FUS P525L interactors in arsenite-stressed human induced pluripotent stem cells

FUS P525L is an ALS-causing mutation that impairs nuclear import of this RNA-binding protein and increases its cytoplasmic pool. Mutant iPSCs were stressed with sodium arsenite, which induces stress granules, and FUS was then immunoprecipitated with an anti-FUS antibody. An anti-Flag pull-down serves as the background control.

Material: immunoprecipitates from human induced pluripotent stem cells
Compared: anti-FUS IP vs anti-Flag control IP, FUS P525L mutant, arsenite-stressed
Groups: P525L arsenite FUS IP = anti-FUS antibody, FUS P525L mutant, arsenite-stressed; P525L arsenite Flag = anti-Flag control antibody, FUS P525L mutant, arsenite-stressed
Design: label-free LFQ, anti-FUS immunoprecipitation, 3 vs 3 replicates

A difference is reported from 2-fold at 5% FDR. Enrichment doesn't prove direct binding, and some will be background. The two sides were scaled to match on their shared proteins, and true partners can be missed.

Of 542 proteins tested, 51 were enriched.

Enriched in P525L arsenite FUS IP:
gene name	description	fold change
FUS	RNA-binding protein FUS	66-fold
TAF15	TATA-binding protein-associated factor 2N	7-fold
DDX1	ATP-dependent RNA helicase DDX1	6.8-fold
HNRNPUL1	Heterogeneous nuclear ribonucleoprotein U-like protein 1	4.6-fold
HNRNPA3	Heterogeneous nuclear ribonucleoprotein A3	3.6-fold
SNRPG/SNRPGP15	Small nuclear ribonucleoprotein G	3-fold
HNRNPH3	Heterogeneous nuclear ribonucleoprotein H3	2.8-fold
SNRPD3	Small nuclear ribonucleoprotein Sm D3	2.8-fold
SNRPE	Small nuclear ribonucleoprotein E	2.7-fold
SF3B3	Splicing factor 3B subunit 3	2.5-fold
HNRNPF	Heterogeneous nuclear ribonucleoprotein F	2.3-fold

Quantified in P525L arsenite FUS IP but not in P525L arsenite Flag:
symbol	protein	replicates detected
SNRNP70	U1 small nuclear ribonucleoprotein 70 kDa	3/3
SNRPA	U1 small nuclear ribonucleoprotein A	3/3
SNRPD1	Small nuclear ribonucleoprotein Sm D1	3/3
SNRPF	Small nuclear ribonucleoprotein F	3/3
MOV10	Helicase MOV-10	3/3
EIF4G2	Eukaryotic translation initiation factor 4 gamma 2	3/3
AQR	RNA helicase aquarius	3/3
MYO1D	Unconventional myosin-Id	3/3
ZCCHC3	Zinc finger CCHC domain-containing protein 3	3/3
SNRPA1	U2 small nuclear ribonucleoprotein A'	3/3
YWHAE	14-3-3 protein epsilon	3/3
NUP93	Nuclear pore complex protein Nup93	3/3
YBX3	Y-box-binding protein 3	3/3
PPIL1	Peptidyl-prolyl cis-trans isomerase-like 1	3/3
PDCD11	Protein RRP5 homolog	3/3
YWHAQ	14-3-3 protein theta	3/3
ACOT7	Cytosolic acyl coenzyme A thioester hydrolase	3/3
PLEC	Plectin	3/3
XAB2	Pre-mRNA-splicing factor SYF1	3/3
ARPC5	Actin-related protein 2/3 complex subunit 5	3/3
CELF1	CUGBP Elav-like family member 1	3/3
LARP1	La-related protein 1	3/3
RPSA	Small ribosomal subunit protein uS2	3/3
KHSRP	Far upstream element-binding protein 2	3/3
FAM98A	Protein FAM98A	3/3
UQCRQ	Cytochrome b-c1 complex subunit 8	3/3
ATXN2L	Ataxin-2-like protein	3/3
SLC25A1	Tricarboxylate transport protein, mitochondrial	3/3
BUD31	Protein BUD31 homolog	3/3
PHF5A	PHD finger-like domain-containing protein 5A	3/3
CNOT9	CCR4-NOT transcription complex subunit 9	3/3
AP2M1	AP-2 complex subunit mu	3/3
EIF2S3/EIF2S3B	Eukaryotic translation initiation factor 2 subunit 3	3/3
RPL26L1	Ribosomal protein uL24-like	3/3
PRPF3	U4/U6 small nuclear ribonucleoprotein Prp3	3/3
L1RE1	LINE-1 retrotransposable element ORF1 protein	3/3
ACTL6A	Actin-like protein 6A	3/3
PCNA	Proliferating cell nuclear antigen	3/3
ARPC5L	Actin-related protein 2/3 complex subunit 5-like protein	3/3
TRIM25	E3 ubiquitin/ISG15 ligase TRIM25	3/3

Besides FUS itself, TAF15, DDX1 and HNRNPUL1 show the largest measured fold enrichments. Five of the seven Sm ring proteins (SNRPD1, SNRPD3, SNRPE, SNRPF, SNRPG) and the U1-specific proteins SNRNP70 and SNRPA point to U1 snRNP association.